## Homo sapiens NAT1, Arylamine N-acetyltransferase 1 [P18440]

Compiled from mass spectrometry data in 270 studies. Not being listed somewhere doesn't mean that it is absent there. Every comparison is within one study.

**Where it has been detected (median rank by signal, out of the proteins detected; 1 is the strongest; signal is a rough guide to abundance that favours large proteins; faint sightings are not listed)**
• prostate tumor orthograft (Homo sapiens with Mus musculus); no. 280 of 3000 (1 study)
• patient-derived tumoroids; no. 810 of 6600 (1 study)
• sperm; no. 1100 of 5000 (3 studies, 1100 to 3300)
• colorectal cancer organoids; no. 1500 of 6400 (1 study)
• lung microvascular endothelial cells; no. 1300 of 4600 (1 study)
• blood; no. 1100 of 3400 (1 study)
• neutrophils; no. 1200 of 4000 (2 studies, 570 to 1900)
• jejunal enterocytes; no. 1700 of 6200 (1 study)
• semen; no. 960 of 1800 (1 study)
• bronchial epithelial cells; no. 1400 of 3700 (1 study)
• intestinal epithelial cell monolayers; no. 1800 of 5500 (1 study)
• low-grade serous ovarian cancer cells; no. 1400 of 3400 (1 study)
• breast tumor; no. 1500 of 3200 (5 studies, 84 to 2500)
• microglia; no. 2200 of 7200 (1 study)
• skin-derived mast cells; no. 1700 of 4100 (1 study)
• jejunal mucosa; no. 2200 of 6400 (1 study)
• iPSC-derived microglia; no. 2400 of 6700 (2 studies, 2100 to 2700)
• mammary xenograft tumor (Homo sapiens with Mus musculus); no. 2700 of 8300 (1 study)
• transplanted colon organoids; no. 2500 of 6700 (1 study)
• colon goblet cells; no. 2500 of 6800 (1 study)
• SCaBER cells; no. 2200 of 5400 (1 study)
• tear fluid; no. 1700 of 3100 (4 studies, 1400 to 2100)
• pancreatic duct-like organoids; no. 1900 of 3900 (1 study)
• prostate cancer organoids; no. 2600 of 7100 (1 study)
• GP2d cells; no. 2500 of 6200 (1 study)
• colon cancer cells; no. 2500 of 6100 (1 study)
• breast; no. 2500 of 5900 (1 study)
• MFM223 and MDA-MB-231 cells; no. 2700 of 6900 (1 study)
• intestinal organoid monolayers (Homo sapiens with microbial community); no. 2600 of 6300 (1 study)
• AML cells; no. 2700 of 6600 (1 study)
• kidney tubulointerstitium; no. 2700 of 6800 (1 study)
• NCI-H929 cells; no. 3200 of 8500 (1 study)
• pancreas; no. 2800 of 6200 (1 study)
• bronchoalveolar lavage fluid; no. 2000 of 3200 (2 studies, 1200 to 2900)
• peripheral blood mononuclear cells; no. 2900 of 6300 (3 studies, 2800 to 3300)
• pelvis; no. 2700 of 5400 (1 study)
• U937 cells; no. 2600 of 4900 (3 studies, 1500 to 3800)
• THP-1 cells; no. 2900 of 5900 (7 studies, 1800 to 4900)
• GAMG cells; no. 3100 of 6600 (1 study)
• LNCaP cells; no. 3100 of 6600 (3 studies, 2700 to 3400)
• endothelial colony forming cells; no. 3600 of 8300 (1 study)
• SeAx cells; no. 2300 of 3500 (1 study)
• THP-1 macrophages; no. 3000 of 5500 (6 studies, 2100 to 3700)
• BT-474 cells; no. 3100 of 6100 (3 studies, 2000 to 4200)
• MOLM-13 cells; no. 3500 of 7600 (2 studies, 3400 to 3600)
• skin organoid epidermis; no. 3400 of 7100 (1 study)
• dermal fibroblasts; no. 3400 of 7100 (2 studies, 3100 to 3700)
• OCI-AML3 cells; no. 3200 of 6000 (1 study)
• hepatocytes; no. 2700 of 4300 (2 studies, 2400 to 3000)
• colon; no. 2700 of 4400 (3 studies, 2700 to 4500)
• blood neutrophils; no. 2800 of 4500 (2 studies, 2700 to 2900)
• colorectal tumor; no. 4200 of 10000 (1 study)
• platelets; no. 2600 of 3800 (2 studies, 2400 to 2800)
• H441 cells; no. 3700 of 7700 (2 studies, 3500 to 3900)
• lymphoma cell lines; no. 4000 of 9100 (1 study)
• HPAC cells; no. 3300 of 6100 (1 study)
• nasal epithelium ALI culture (Homo sapiens with Severe acute respiratory syndrome coronavirus 2); no. 2800 of 4300 (1 study)
• iPSC-derived cardiomyocytes; no. 3400 of 6500 (1 study)
• nasal epithelium ALI culture; no. 2800 of 4300 (1 study)
• leukemic stem/progenitor cells; no. 3800 of 7800 (1 study)
• mammary epithelial and breast cancer cell lines; no. 2800 of 4300 (1 study)
• metastatic pancreatic ductal adenocarcinoma tumor; no. 3600 of 7000 (1 study)
• Flp-In 293 cells; no. 3800 of 7700 (1 study)
• skin fibroblasts; no. 3200 of 5700 (3 studies, 2900 to 5500)
• bone marrow plasma cells; no. 3300 of 5900 (1 study)
• choroid plexus organoids; no. 3400 of 6300 (1 study)
• mobilized peripheral blood CD34+ cells; no. 4000 of 8300 (1 study)
• luminal progenitor cells; no. 3300 of 5800 (1 study)
• T47D cells; no. 3400 of 5800 (2 studies, 2900 to 3800)
• glioblastoma cells; no. 4100 of 8700 (2 studies, 3800 to 4500)
• exocrine pancreas parenchyma; no. 3400 of 5900 (1 study)
• liver; no. 3500 of 6200 (4 studies, 3100 to 3600)
• placenta barrier model; no. 3800 of 7000 (1 study)
• monocyte-derived macrophages; no. 3400 of 5800 (2 studies, 3300 to 3600)
• HL-60 cells; no. 3500 of 5900 (1 study)
• KM12SM cells; no. 3700 of 6700 (1 study)
• JJN-3 cells; no. 4200 of 8400 (1 study)
• stem cell-derived islets; no. 3100 of 4700 (1 study)
• THP-1 macrophages (Homo sapiens with Vaccinia virus); no. 3900 of 7200 (1 study)
• gingival fibroblasts (Homo sapiens with Human alphaherpesvirus 1); no. 3300 of 5200 (1 study)
• T cells; no. 3300 of 5100 (1 study)
• liver spheroids; no. 3600 of 5900 (1 study)
• cerebral organoids; no. 3700 of 6100 (1 study)
• U1 cells (Homo sapiens with Human immunodeficiency virus 1); no. 3800 of 6400 (1 study)
• umbilical vein endothelial cells; no. 3700 of 6200 (2 studies, 3600 to 3900)
• Ramos cells; no. 3900 of 6700 (2 studies, 3400 to 4300)
• LNCaP AI cells; no. 3900 of 6700 (1 study)
• ovarian tumor; no. 4200 of 7700 (2 studies, 2800 to 5500)
• KMS-34 cells; no. 3300 of 4700 (1 study)
• HMy2.C1R cells; no. 4200 of 7700 (1 study)
• pleura; no. 3600 of 5500 (1 study)
• cancer-associated fibroblasts; no. 3900 of 6700 (2 studies, 3800 to 4000)
• dermal microvascular endothelial cells; no. 3900 of 6500 (1 study)
• MCF-7 cells; no. 4100 of 7100 (12 studies, middle half 2700 to 4900)
• iPSC-derived macrophages; no. 4600 of 9100 (1 study)
• organotypic epidermis; no. 4000 of 6700 (1 study)
• MCF10A cells; no. 4500 of 8400 (2 studies, 3700 to 5200)
• RKO cells; no. 3800 of 5900 (1 study)
• enteroids; no. 3900 of 6300 (1 study)
• SW1990 cells; no. 4200 of 7000 (1 study)
• pancreatic stroma; no. 3700 of 5300 (1 study)
• MCF7 and T47D cells; no. 4300 of 7400 (1 study)
• 22Rv1 cells; no. 4200 of 7000 (2 studies, 3900 to 4500)
• urothelial cells (Homo sapiens with BK polyomavirus); no. 4400 of 7500 (1 study)
• MV4-11 cells; no. 4200 of 7000 (4 studies, 2700 to 5000)
• AGS cells; no. 4100 of 6500 (2 studies, 3000 to 5100)
• SEM cells; no. 4600 of 8100 (1 study)
• HFFF-TERT fibroblasts; no. 3800 of 5700 (1 study)
• colon organoids; no. 4400 of 7500 (1 study)
• bone marrow mesenchymal stromal cells; no. 3900 of 5800 (1 study)
• jejunal enteroids; no. 4200 of 6700 (1 study)
• HaCaT cells (Homo sapiens with Human alphaherpesvirus 1); no. 4100 of 6600 (1 study)
• melanoma; no. 4400 of 7400 (2 studies, 4200 to 4600)
• PC-3 cells; no. 4500 of 7600 (3 studies, 3400 to 4600)
• mesenchymal stem cells; no. 4400 of 7500 (1 study)
• cholangiocytes; no. 4400 of 7500 (1 study)
• A549-hACE2 cells; no. 4200 of 6700 (1 study)
• NALM-6 cells; no. 4600 of 8100 (1 study)
• OECM-1 cells; no. 4200 of 6700 (1 study)
• urothelial cells; no. 4500 of 7500 (1 study)
• lung; no. 5100 of 9800 (2 studies, 5000 to 5200)
• OCI-AML5 cells; no. 4000 of 5900 (1 study)
• OCI-AML2 cells; no. 4000 of 6100 (1 study)
• K562 cells; no. 4500 of 7600 (10 studies, middle half 3800 to 4700)
• SKM-1 cells; no. 4000 of 6000 (1 study)
• Ewing sarcoma xenograft tumors (Homo sapiens with Mus musculus); no. 3900 of 5600 (1 study)
• IMR-90 cells; no. 4500 of 7500 (1 study)
• A549-hACE2 cells (Homo sapiens with Severe acute respiratory syndrome coronavirus 2); no. 4300 of 6700 (1 study)
• MEL202 R625G-DEG cells; no. 4600 of 7900 (1 study)
• SW620 cells; no. 4600 of 7900 (1 study)
• H460 cells; no. 4200 of 6500 (1 study)
• KM12C cells; no. 4300 of 6800 (1 study)
• lentoid bodies; no. 4900 of 8700 (1 study)
• MM.1S cells; no. 4000 of 5900 (3 studies, 3400 to 4400)
• myocardium; no. 4100 of 6000 (1 study)
• BT-549 cells; no. 4500 of 7200 (2 studies, 4400 to 4600)
• AsPC-1 cells; no. 4400 of 6700 (1 study)
• MDA-MB-231 cells; no. 4700 of 7700 (5 studies, 2000 to 5400)
• renal proximal tubular epithelial cells (Homo sapiens with BK polyomavirus); no. 4600 of 7500 (1 study)
• induced pluripotent stem cells; no. 5300 of 9600 (3 studies, 4400 to 6600)
• cardiac endothelial cells; no. 5000 of 8400 (1 study)
• blood outgrowth endothelial cells; no. 4900 of 8300 (1 study)
• HCT116 cells; no. 5100 of 8700 (3 studies, 4500 to 6700)
• embryoid bodies; no. 5300 of 9500 (1 study)
• articular chondrocytes; no. 4600 of 7200 (1 study)
• synovial membrane; no. 4600 of 7000 (1 study)
• HaCaT cells; no. 4900 of 8100 (2 studies, 4300 to 5600)
• exocrine pancreas; no. 4500 of 6700 (1 study)
• liver endothelial cells; no. 5100 of 8400 (1 study)
• A549 cells; no. 5000 of 8000 (8 studies, middle half 3500 to 5400)
• hepatic stellate cells; no. 4400 of 6400 (1 study)
• renal proximal tubular epithelial cells; no. 4800 of 7500 (1 study)
• hESC-derived organoids; no. 4700 of 7200 (1 study)
• liver metastasis; no. 4700 of 7000 (1 study)
• SaOS-2 cells; no. 4700 of 7000 (1 study)
• MDA-MB-468 cells; no. 5200 of 8800 (2 studies, 3800 to 6600)
• prostate cancer cells; no. 5500 of 9600 (1 study)
• U2OS cells; no. 4600 of 6700 (3 studies, 4000 to 6100)
• MEG-01 cells; no. 4800 of 7300 (2 studies, 4700 to 4900)
• kidney endothelial cells; no. 5200 of 8500 (1 study)
• kidney tubular epithelial cells; no. 5400 of 9200 (1 study)
• foreskin fibroblasts; no. 5300 of 8800 (1 study)
• lung endothelial cells; no. 5200 of 8500 (1 study)
• LM2 cells; no. 4900 of 7400 (1 study)
• HFFF-TERT fibroblasts (Homo sapiens with Human betaherpesvirus 5); no. 5100 of 7800 (1 study)
• OCI-Ly1 cells; no. 5100 of 7900 (1 study)
• HepG2 cells; no. 5400 of 8900 (2 studies, 4600 to 6200)
• Calu-3 cells (Homo sapiens with Severe acute respiratory syndrome coronavirus 2); no. 5000 of 7400 (3 studies, 4200 to 5100)
• HEK293 cells; no. 5400 of 8900 (3 studies, 4500 to 5700)
• HUVEC; no. 5400 of 8900 (2 studies, 5300 to 5600)
• CD34+ hematopoietic stem/progenitor cells; no. 4800 of 7000 (1 study)
• Caco-2 cells (Homo sapiens with Severe acute respiratory syndrome coronavirus 2); no. 5000 of 7400 (1 study)
• osteoblasts; no. 4900 of 7100 (1 study)
• aortic endothelial cells; no. 5400 of 8600 (1 study)
• SW1463 cells; no. 5400 of 8600 (1 study)
• HEK293T cells; no. 5300 of 8100 (7 studies, 1400 to 6600)
• SH-SY5Y cells; no. 5500 of 8900 (2 studies, 4500 to 6500)
• valve interstitial cells; no. 5100 of 7600 (1 study)
• Jurkat cells; no. 5200 of 7900 (4 studies, 2900 to 5900)
• SW480 cells; no. 5400 of 8500 (3 studies, 5400 to 5700)
• Caco-2 cells; no. 5100 of 7400 (1 study)
• fibroblasts; no. 5100 of 7300 (1 study)
• brain endothelial cells; no. 5500 of 8500 (1 study)
• OPM-2 cells; no. 5400 of 8100 (1 study)
• LPS141 cells; no. 5400 of 8200 (1 study)
• SK-MEL-147 cells; no. 5300 of 8000 (1 study)
• A431 cells; no. 5300 of 7900 (1 study)
• cultured cancer cells; no. 5500 of 8300 (1 study)
• LS1034 cells; no. 5300 of 7900 (1 study)
• KBM-7 cells; no. 5200 of 7500 (1 study)
• U-87 MG cells; no. 5400 of 7900 (2 studies, 5100 to 5700)
• LS180 cells; no. 6400 of 11000 (1 study)
• HMC3 cells; no. 5600 of 8200 (1 study)
• SK-MEL-2 cells; no. 5600 of 8000 (1 study)
• TT cells; no. 5700 of 8100 (1 study)
• embryonic stem cells; no. 6000 of 8900 (1 study)
• trophectoderm-like cells; no. 5900 of 8600 (1 study)
• Merkel cell carcinoma xenograft tumor (Homo sapiens with Mus musculus); no. 6700 of 11000 (1 study)
• SK-MEL-28 cells; no. 7200 of 11000 (1 study)
• Huh7 cells; no. 7200 of 11000 (1 study)
• 1321N1 cells; no. 7400 of 11000 (1 study)

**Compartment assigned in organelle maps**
• cytosol; U2OS cells, HEK293 cells, SGBS preadipocytes, A549 cells

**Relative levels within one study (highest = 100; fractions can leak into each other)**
• stomach cancer cell lines 100, haematopoietic and lymphoid cancer cell lines 82, pleura cancer cell lines 81, prostate cancer cell lines 65, down to soft tissue cancer cell lines 29
• HCC1419 cells 100, T47D cells 28, MCF7 cells 21, BT-20 cells 17, down to CAL-51 cells 11
• SUM185PE cells 100, MDA-MB-231 cells 86, HCC1937 cells 71, MDA-MB-468 cells 62, down to HCC1599 cells 32
• OCI-AML3 cells 100, MOLM-13 cells 83, MV4-11 cells 58, SKM-1 cells 55, down to NB4 cells 16
• TALL-104 cells 100, COG-LL-402h cells 89, MN-60 cells 86, COG-LL-394h cells 81, down to MHH-CALL-2 cells 21
• pelvis 100, skull 48, vertebra 44
• PLC/PRF/5 cells 100, HuH-1 cells 61, Hep3B cells 59, PH5CH hepatocytes 36, down to SNU-182 cells 7
• HPAC cells 100, SW1990 cells 58, AsPC-1 cells 55, MIA PaCa-2 cells 2, down to Panc 10.05 cells 1
• PLC/PRF/5 cells 100, HuH-1 cells 61, Hep3B cells 59, PH5CM-LTb1 cells 55, down to SNU-182 cells 7

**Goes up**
• gefitinib (48 h) vs untreated, both with control siRNA — human A431 epidermoid carcinoma cells — 1.4x (n=3)
• gefitinib (48 h) vs untreated, both with BCL6 siRNA — human A431 epidermoid carcinoma cells — 1.3x (n=3)
• osteogenic induction for 14 days vs growth medium (day 0), control shRNA cells — human ASC/TERT1 adipose-derived mesenchymal stem cells carrying a control shRNA vector — 2x (n=3)
• triple-negative breast tumor vs matched adjacent non-tumor tissue — surgically resected breast tissue from patients with triple-negative breast cancer — 3.3x (n=9)
• SARS-CoV-2 infection (24 h) vs mock — human Calu-3 cells — 1.6x (n=3)
• differentiated cells vs stem cells — differentiated epithelial cells of human colon organoids grown in vitro vs stem cells of human colon organoids grown in vitro — 2x (n=3)
• covalent PIN1 inhibitor CL71 vs DMSO — cultured human cells — 1.3x (n=2)
• embryoid body differentiation vs undifferentiated stem cells — embryoid bodies differentiated from human HS980 embryonic stem cells vs human HS980 embryonic stem cells — 1.3x (n=3)
• 5 µM FRB56 vs untreated — patient-derived GNS166 glioma stem cells cultured as adherent neural stem cell cultures — 1.7x (n=4)
• hypoxia (1% O2, 1 week) vs normoxia (21% O2) — human HEK293 wild-type cells — 2.3x (n=3)
• FOXRED1 knockout vs wild type — human HEK293T cells — 1.8x (n=3)
• replicative senescent vs proliferative — NP-40-insoluble fraction of human IMR90 lung fibroblasts — 1.5x (n=4)
• induced hepatocytes vs iPSCs, both control — induced hepatocytes differentiated from human iPSCs in culture vs human induced pluripotent stem cells — 3.1x (n=5)
• day 2 vs day 0 of neuronal differentiation — H9 human embryonic stem cells differentiating into induced neurons by NGN2 induction — 1.4x (n=2)
• day 60 vs day 5 of maturation, cTnC D65A mutant — human iPSC-derived cardiomyocytes — 3.3x (n=3)
• day 17 of differentiation vs day 0 — human induced pluripotent stem cells differentiated into keratinocytes in culture — 2.3x (n=5)
• day 7 of neuronal differentiation vs undifferentiated iPSCs — human KOLF2.1J iPSCs differentiated into neurons in culture — 1.6x (n=5)
• day 28 of neuronal differentiation vs undifferentiated iPSCs — human KOLF2.1J iPSCs differentiated into neurons in culture — 4.2x (n=5)
• basal-out suspension culture vs Matrigel culture, both in differentiation medium for 6 days — human jejunal enteroids derived from adult stem cells — 4.5x (n=4)
• apical-out suspension culture vs Matrigel culture, both in differentiation medium for 6 days — human jejunal enteroids derived from adult stem cells — 13x (n=4)
• LNCaP prostate cancer cells vs benign RWPE-1 cells, both in MEM — human LNCaP prostate cancer cells vs human RWPE-1 benign prostate epithelial cells — 2x (n=3)
• 10 nM R1881 vs ethanol vehicle — human LNCaP cells grown in charcoal-stripped serum medium — 5.2x (n=3)
• co-culture with neural progenitor cells vs spheroids alone — human MCF-7 breast cancer cells FACS-sorted from 3D spheroids — 1.9x (n=4)
• long-term estrogen-deprived (LTED) vs parental, both serum-starved and unstimulated — human MCF7 breast cancer cells — 1.6x (n=3)
• long-term estrogen-deprived (LTED) cells in their own estrogen-free medium vs parental cells in normal medium — human MCF7 breast cancer cells — 2.3x (n=3)
• long-term estrogen deprivation vs parental regular medium — human MCF7 breast cancer cells — 1.9x (n=3)
• palbociclib (7 days) vs DMSO, in serum-containing medium — human MDA-MB-231 breast cancer cells — 1.4x (n=2)
• RMC-7977 (168 h) vs DMSO — human PANC-1 pancreatic cancer cells — 5.6x (n=3)
• day 59 duct-like organoids vs day 13 pancreatic progenitors — pancreatic cells differentiated in vitro from human embryonic stem cell line HUES8 — 1.3x (n=3)
• formic acid vs water resuspension of the pellet — proteinase K-resistant amyloid-enriched pellet from human RT4 bladder cancer cells — 2.8x (n=3)
• periprosthetic joint infection vs non-infectious arthroplasty failure — sonicate fluid from arthroplasty components removed at revision surgery from people — 2x (n=24)
• SW620 vs SW480 cells — human SW620 colorectal adenocarcinoma cells vs human SW480 colorectal adenocarcinoma cells — 1.7x (n=3)
• Pladienolide B (1.5 nM, 48 h) vs untreated — human SW620 colorectal adenocarcinoma cells — 1.4x (n=3)
• 2% DMSO vs N2B27 medium without DMSO — human naive pluripotent stem cells differentiated in 2D culture toward trophectoderm — 1.6x
• reconditioning with whole blood vs decellularized — tissue-engineered human veins — 1.3x (n=15)

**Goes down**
• 48 h after BCR stimulation vs before stimulation — primary chronic lymphocytic leukemia B cells from peripheral blood of patients, cultured ex vivo — 2.2x (n=6)
• 96 h after BCR stimulation vs before stimulation — primary chronic lymphocytic leukemia B cells from peripheral blood of patients, cultured ex vivo — 3.9x (n=6)
• cortical organoids (IDMA medium) vs undifferentiated iPSCs — 10-week cortical organoids differentiated from human induced pluripotent stem cells vs human induced pluripotent stem cells (UCLiOO017-A-1 line) — quantified only in iPSC (n=3)
• embryoid bodies vs iPSCs — embryoid bodies differentiated from human hi12 iPSCs vs human hi12 induced pluripotent stem cells — 1.7x (n=3)
• invasive carcinoma vs FOXJ1-negative epithelium — laser-microdissected epithelial cells from human fallopian tube lesions and high-grade serous carcinoma — 2.3x (n=6)
• venetoclax-azacitidine resistant subline vs parental — human HL-60 acute myeloid leukemia cells — 3.6x (n=4)
• iPSC 201B7 vs parental dermal fibroblasts — human induced pluripotent stem cells 201B7 vs human dermal fibroblasts HDF1388 in culture — 4.1x (n=3)
• day 7 of differentiation vs day 0 iPSCs — human Ff-I01 iPSCs differentiated into hepatocyte-like cells in 2D culture — 2.2x (n=3)
• large cell neuroendocrine carcinoma vs adenocarcinoma — early-stage non-small cell lung cancer tumours — 1.4x (n=10)
• FGF2 (24 h) vs control — human MCF-7 breast cancer cells — 1.7x (n=3)
• Melbourne Medium vs conventional DMEM, both in 2D culture — human MCF-7 breast cancer cells — 1.6x (n=4)
• tamoxifen-resistant (TAMR) vs parental, both serum-starved and unstimulated — human MCF7 breast cancer cells — 1.9x (n=3)
• IGF1 supplementation vs none, day 3 of differentiation — primary human myotubes differentiated in culture from skeletal muscle myoblasts in serum-free medium — 1.7x (n=4)
• 10 µM TBBPA vs DMSO (8 days) — in vitro differentiated human SGBS adipocytes — 1.5x (n=4)
• 10 µM TCBPA vs DMSO (8 days) — in vitro differentiated human SGBS adipocytes — 1.8x (n=4)
• differentiated vs undifferentiated, wild type — human SH-SY5Y neuroblastoma cells — quantified only in Undiff WT (n=3)
• temozolomide for 6 days vs untreated — human U251 glioblastoma cells under continuous temozolomide treatment — 1.9x (n=5)

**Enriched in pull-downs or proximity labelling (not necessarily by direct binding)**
• with hydroxylamine vs without hydroxylamine — acyl-biotin exchange pull-downs from human HEK293T cells — 12x (n=2)

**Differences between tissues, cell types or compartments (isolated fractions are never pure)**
• nucleus vs cytosol, resting cells — Homo sapiens CD4+ T cells — 6.6x lower (n=3)
• membrane/organelle fraction vs cytosol, resting cells — Homo sapiens CD4+ T cells — 4.5x lower (n=3)
• microsomes vs cell lysate — human HEK293T cells expressing cleavable epitope-tagged REEP5 — 1.5x lower (n=3)
• skull vs pelvis — Homo sapiens — 2x lower (n=15)